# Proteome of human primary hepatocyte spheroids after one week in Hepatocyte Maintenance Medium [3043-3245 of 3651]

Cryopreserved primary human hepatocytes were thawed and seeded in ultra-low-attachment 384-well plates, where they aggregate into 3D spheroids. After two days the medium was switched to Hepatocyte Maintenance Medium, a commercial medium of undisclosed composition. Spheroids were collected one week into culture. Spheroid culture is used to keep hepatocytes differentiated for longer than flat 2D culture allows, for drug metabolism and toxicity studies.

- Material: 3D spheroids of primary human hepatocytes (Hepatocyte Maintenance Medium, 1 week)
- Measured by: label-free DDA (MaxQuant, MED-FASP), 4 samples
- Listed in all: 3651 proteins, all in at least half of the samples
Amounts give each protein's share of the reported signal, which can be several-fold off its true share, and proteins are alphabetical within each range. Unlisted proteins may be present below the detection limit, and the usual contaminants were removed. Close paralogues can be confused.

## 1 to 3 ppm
- ABCA8 – ABC-type organic anion transporter ABCA8 [O94911]
- ABCD4 – Lysosomal cobalamin transporter ABCD4 [O14678]
- ACOT8 – Acyl-coenzyme A thioesterase 8 [O14734]
- ACTR1B – Beta-centractin [P42025]
- AGMO – Alkylglycerol monooxygenase [Q6ZNB7]
- AGRN – Agrin [O00468]
- AKAP13 – A-kinase anchor protein 13 [Q12802]
- AKT1 – RAC-alpha serine/threonine-protein kinase [P31749]
- ALG12 – Dol-P-Man:Man(7)GlcNAc(2)-PP-Dol alpha-1,6-mannosyltransferase [Q9BV10]
- AMDHD2 – N-acetylglucosamine-6-phosphate deacetylase [Q9Y303]
- ANKRD13A – Ankyrin repeat domain-containing protein 13A [Q8IZ07]
- ARHGEF12 – Rho guanine nucleotide exchange factor 12 [Q9NZN5]
- ARMCX3 – Armadillo repeat-containing X-linked protein 3 [Q9UH62]
- ATG4B – Cysteine protease ATG4B [Q9Y4P1]
- ATP11C – Phospholipid-transporting ATPase IG [Q8NB49]
- ATP6V0A1 – V-type proton ATPase 116 kDa subunit a 1 [Q93050]
- BCLAF1 – Bcl-2-associated transcription factor 1 [Q9NYF8]
- BOK – Bcl-2-related ovarian killer protein [Q9UMX3]
- C1RL – Complement C1r subcomponent-like protein [Q9NZP8]
- CAMSAP3 – Calmodulin-regulated spectrin-associated protein 3 [Q9P1Y5]
- CARD19 – Caspase recruitment domain-containing protein 19 [Q96LW7]
- CCDC22 – Coiled-coil domain-containing protein 22 [O60826]
- CEBPZ – CCAAT/enhancer-binding protein zeta [Q03701]
- CEMIP2 – Cell surface hyaluronidase CEMIP2 [Q9UHN6]
- CERS6 – Ceramide synthase 6 [Q6ZMG9]
- CES3 – Carboxylesterase 3 [Q6UWW8]
- CHMP2B – Charged multivesicular body protein 2b [Q9UQN3]
- CHMP7 – Charged multivesicular body protein 7 [Q8WUX9]
- CHP1 – Calcineurin B homologous protein 1 [Q99653]
- CHST13 – Carbohydrate sulfotransferase 13 [Q8NET6]
- CLASP2 – CLIP-associating protein 2 [O75122]
- CLEC11A – C-type lectin domain family 11 member A [Q9Y240]
- CMC4 – Cx9C motif-containing protein 4 [P56277]
- CNN2 – Calponin-2 [Q99439]
- COL2A1 – Collagen alpha-1(II) chain [P02458]
- COMMD2 – COMM domain-containing protein 2 [Q86X83]
- COMMD3 – COMM domain-containing protein 3 [Q9UBI1]
- COMMD5 – COMM domain-containing protein 5 [Q9GZQ3]
- COMMD7 – COMM domain-containing protein 7 [Q86VX2]
- COMMD8 – COMM domain-containing protein 8 [Q9NX08]
- COMP – Cartilage oligomeric matrix protein [P49747]
- CPQ – Carboxypeptidase Q [Q9Y646]
- CRELD2 – Protein disulfide isomerase CRELD2 [Q6UXH1]
- CRYAB – Alpha-crystallin B chain [P02511]
- CSNK2B – Casein kinase II subunit beta [P67870]
- CTIF – CBP80/20-dependent translation initiation factor [O43310]
- CYP3A7 – Cytochrome P450 3A7 [P24462]
- DEK – Protein DEK [P35659]
- DERL2 – Derlin-2 [Q9GZP9]
- DHFR – Dihydrofolate reductase [P00374]
- DNAJB9 – DnaJ homolog subfamily B member 9 [Q9UBS3]
- DNAJC1 – DnaJ homolog subfamily C member 1 [Q96KC8]
- DOCK7 – Dedicator of cytokinesis protein 7 [Q96N67]
- DSC2 – Desmocollin-2 [Q02487]
- DYNLT1 – Dynein light chain Tctex-type 1 [P63172]
- ECM1 – Extracellular matrix protein 1 [Q16610]
- EMG1 – Ribosomal RNA small subunit methyltransferase NEP1 [Q92979]
- EPS15L1 – Epidermal growth factor receptor substrate 15-like 1 [Q9UBC2]
- ERGIC2 – Endoplasmic reticulum-Golgi intermediate compartment protein 2 [Q96RQ1]
- ERMP1 – Endoplasmic reticulum metallopeptidase 1 [Q7Z2K6]
- EXOSC4 – Exosome complex component RRP41 [Q9NPD3]
- F13B – Coagulation factor XIII B chain [P05160]
- FAM83H – Protein FAM83H [Q6ZRV2]
- FBXO3 – F-box only protein 3 [Q9UK99]
- FETUB – Fetuin-B [Q9UGM5]
- GABARAP – Gamma-aminobutyric acid receptor-associated protein [O95166]
- GAS2 – Growth arrest-specific protein 2 [O43903]
- GBA2 – Non-lysosomal glucosylceramidase [Q9HCG7]
- GET4 – Golgi to ER traffic protein 4 homolog [Q7L5D6]
- GID8 – Glucose-induced degradation protein 8 homolog [Q9NWU2]
- GIT2 – ARF GTPase-activating protein GIT2 [Q14161]
- GOLGB1 – Golgin subfamily B member 1 [Q14789]
- GOLPH3L – Golgi phosphoprotein 3-like [Q9H4A5]
- HDAC1 – Histone deacetylase 1 [Q13547]
- HMGA1 – High mobility group protein HMG-I/HMG-Y [P17096]
- HMGN5 – High mobility group nucleosome-binding domain-containing protein 5 [P82970]
- IFT27 – Intraflagellar transport protein 27 homolog [Q9BW83]
- IKBIP – Inhibitor of nuclear factor kappa-B kinase-interacting protein [Q70UQ0]
- INTS2 – Integrator complex subunit 2 [Q9H0H0]
- KCTD21 – BTB/POZ domain-containing protein KCTD21 [Q4G0X4]
- LCAT – Phosphatidylcholine-sterol acyltransferase [P04180]
- LCLAT1 – Lysocardiolipin acyltransferase 1 [Q6UWP7]
- LCN2 – Neutrophil gelatinase-associated lipocalin [P80188]
- LDAH – Lipid droplet-associated hydrolase [Q9H6V9]
- LIN7A – Protein lin-7 homolog A [O14910]
- LTF – Lactotransferrin [P02788]
- MBLAC2 – Acyl-coenzyme A thioesterase MBLAC2 [Q68D91]
- MFN1 – Mitofusin-1 [Q8IWA4]
- MFSD1 – Lysosomal dipeptide transporter MFSD1 [Q9H3U5]
- MIEN1 – Migration and invasion enhancer 1 [Q9BRT3]
- MINPP1 – Multiple inositol polyphosphate phosphatase 1 [Q9UNW1]
- MIOS – GATOR2 complex protein MIOS [Q9NXC5]
- MKKS – Alternative protein MKKS [Q9HB66]
- MLF2 – Myeloid leukemia factor 2 [Q15773]
- MLX – Max-like protein X [Q9UH92]
- MLXIPL – Carbohydrate-responsive element-binding protein [Q9NP71]
- MRPL20 – Large ribosomal subunit protein bL20m [Q9BYC9]
- MRPL58 – Large ribosomal subunit protein mL62 [Q14197]
- MRPS11 – Small ribosomal subunit protein uS11m [P82912]
- MRPS9 – Small ribosomal subunit protein uS9m [P82933]
- MTHFR – Methylenetetrahydrofolate reductase (NADPH) [P42898]
- MTIF2 – Translation initiation factor IF-2, mitochondrial [P46199]
- NAT10 – RNA cytidine acetyltransferase [Q9H0A0]
- NCOA5 – Nuclear receptor coactivator 5 [Q9HCD5]
- NGLY1 – Peptide-N(4)-(N-acetyl-beta-glucosaminyl)asparagine amidase [Q96IV0]
- NIBAN2 – Protein Niban 2 [Q96TA1]
- NMNAT1 – Nicotinamide/nicotinic acid mononucleotide adenylyltransferase 1 [Q9HAN9]
- NPC1 – NPC intracellular cholesterol transporter 1 [O15118]
- NUDCD1 – NudC domain-containing protein 1 [Q96RS6]
- NUFIP2 – FMR1-interacting protein NUFIP2 [Q7Z417]
- OARD1 – ADP-ribose glycohydrolase OARD1 [Q9Y530]
- OSBPL2 – Oxysterol-binding protein-related protein 2 [Q9H1P3]
- OXA1L – Mitochondrial inner membrane protein OXA1L [Q15070]
- OXNAD1 – Oxidoreductase NAD-binding domain-containing protein 1 [Q96HP4]
- PACSIN3 – Protein kinase C and casein kinase substrate in neurons protein 3 [Q9UKS6]
- PARP14 – Protein mono-ADP-ribosyltransferase PARP14 [Q460N5]
- PARP4 – Protein mono-ADP-ribosyltransferase PARP4 [Q9UKK3]
- PAWR – PRKC apoptosis WT1 regulator protein [Q96IZ0]
- PDE12 – 2',5'-phosphodiesterase 12 [Q6L8Q7]
- PDSS2 – All trans-polyprenyl-diphosphate synthase PDSS2 [Q86YH6]
- PEA15 – Astrocytic phosphoprotein PEA-15 [Q15121]
- PES1 – Pescadillo homolog [O00541]
- PFKP – ATP-dependent 6-phosphofructokinase, platelet type [Q01813]
- PGGT1B – Geranylgeranyl transferase type-1 subunit beta [P53609]
- PIGR – Polymeric immunoglobulin receptor [P01833]
- PKP4 – Plakophilin-4 [Q99569]
- PLEK – Pleckstrin [P08567]
- PLIN5 – Perilipin-5 [Q00G26]
- PLP2 – Proteolipid protein 2 [Q04941]
- PMM2 – Phosphomannomutase 2 [O15305]
- POFUT2 – GDP-fucose protein O-fucosyltransferase 2 [Q9Y2G5]
- POLR2J3/POLR2J2/POLR2J – DNA-directed RNA polymerase II subunit RPB11-b2 [Q9H1A7]
- PPAT – Amidophosphoribosyltransferase [Q06203]
- PPIC – Peptidyl-prolyl cis-trans isomerase C [P45877]
- PPP1R12C – Protein phosphatase 1 regulatory subunit 12C [Q9BZL4]
- PPP1R2/PPP1R2B – Protein phosphatase inhibitor 2 [P41236]
- PPP4R1 – Serine/threonine-protein phosphatase 4 regulatory subunit 1 [Q8TF05]
- PRRC2A – Protein PRRC2A [P48634]
- PTS – 6-pyruvoyl tetrahydrobiopterin synthase [Q03393]
- QKI – KH domain-containing RNA-binding protein QKI [Q96PU8]
- RAB33B – Ras-related protein Rab-33B [Q9H082]
- RABEP2 – Rab GTPase-binding effector protein 2 [Q9H5N1]
- RBM10 – RNA-binding protein 10 [P98175]
- RDH5 – Retinol dehydrogenase 5 [Q92781]
- RILP – Rab-interacting lysosomal protein [Q96NA2]
- RINT1 – RAD50-interacting protein 1 [Q6NUQ1]
- RNF185 – E3 ubiquitin-protein ligase RNF185 [Q96GF1]
- RNF5 – E3 ubiquitin-protein ligase RNF5 [Q99942]
- ROCK1 – Rho-associated protein kinase 1 [Q13464]
- RPS6KA1 – Ribosomal protein S6 kinase alpha-1 [Q15418]
- RRAGA – Ras-related GTP-binding protein A [Q7L523]
- RRAS – Ras-related protein R-Ras [P10301]
- RRP8 – Ribosomal RNA-processing protein 8 [O43159]
- SAP30BP – SAP30-binding protein [Q9UHR5]
- SCG2 – Secretogranin-2 [P13521]
- SDCBP2 – Syntenin-2 [Q9H190]
- SEH1L – Nucleoporin SEH1 [Q96EE3]
- SETD3 – Actin-histidine N-methyltransferase [Q86TU7]
- SH2D4A – SH2 domain-containing protein 4A [Q9H788]
- SLC10A1 – Hepatic sodium/bile acid cotransporter [Q14973]
- SLC25A25 – Mitochondrial adenyl nucleotide antiporter SLC25A25 [Q6KCM7]
- SLC30A10 – Calcium/manganese antiporter SLC30A10 [Q6XR72]
- SLC30A9 – Proton-coupled zinc antiporter SLC30A9, mitochondrial [Q6PML9]
- SMIM12 – Small integral membrane protein 12 [Q96EX1]
- SMOC1 – SPARC-related modular calcium-binding protein 1 [Q9H4F8]
- SNAPIN – SNARE-associated protein Snapin [O95295]
- SNRNP40 – U5 small nuclear ribonucleoprotein 40 kDa protein [Q96DI7]
- SNX9 – Sorting nexin-9 [Q9Y5X1]
- SPG21 – Maspardin [Q9NZD8]
- SRPK1 – SRSF protein kinase 1 [Q96SB4]
- SRSF4 – Serine/arginine-rich splicing factor 4 [Q08170]
- SSRP1 – FACT complex subunit SSRP1 [Q08945]
- STAMBP – STAM-binding protein [O95630]
- STRN3 – Striatin-3 [Q13033]
- TBCB – Tubulin-folding cofactor B [Q99426]
- TBL3 – Transducin beta-like protein 3 [Q12788]
- TCEA1 – Transcription elongation factor A protein 1 [P23193]
- TIAL1 – Nucleolysin TIAR [Q01085]
- TIGAR – Fructose-2,6-bisphosphatase TIGAR [Q9NQ88]
- TIMM21 – Mitochondrial import inner membrane translocase subunit Tim21 [Q9BVV7]
- TIMM29 – Mitochondrial import inner membrane translocase subunit Tim29 [Q9BSF4]
- TIMMDC1 – Complex I assembly factor TIMMDC1, mitochondrial [Q9NPL8]
- TMEM230 – Transmembrane protein 230 [Q96A57]
- TRA2A – Transformer-2 protein homolog alpha [Q13595]
- TRAF6 – TNF receptor-associated factor 6 [Q9Y4K3]
- TRIAP1 – TP53-regulated inhibitor of apoptosis 1 [O43715]
- TRIM22 – E3 ubiquitin-protein ligase TRIM22 [Q8IYM9]
- TRIM56 – E3 ubiquitin-protein ligase TRIM56 [Q9BRZ2]
- TRIOBP – TRIO and F-actin-binding protein [Q9H2D6]
- TRIP6 – Thyroid receptor-interacting protein 6 [Q15654]
- TUBB3 – Tubulin beta-3 chain [Q13509]
- TXNDC15 – Thioredoxin domain-containing protein 15 [Q96J42]
- TXNDC9 – Thioredoxin domain-containing protein 9 [O14530]
- UBA3 – NEDD8-activating enzyme E1 catalytic subunit [Q8TBC4]
- UBL4A – Ubiquitin-like protein 4A [P11441]
- UQCC1 – Ubiquinol-cytochrome c reductase complex assembly factor 1 [Q9NVA1]
- UQCC2 – Ubiquinol-cytochrome c reductase complex assembly factor 2 [Q9BRT2]
- URB1 – Nucleolar pre-ribosomal-associated protein 1 [O60287]
- WARS2 – Tryptophan--tRNA ligase, mitochondrial [Q9UGM6]
- WASL – Actin nucleation-promoting factor WASL [O00401]
- YIF1B – Protein YIF1B [Q5BJH7]
- YTHDC2 – 3'-5' RNA helicase YTHDC2 [Q9H6S0]
- ZNF428 – Zinc finger protein 428 [Q96B54]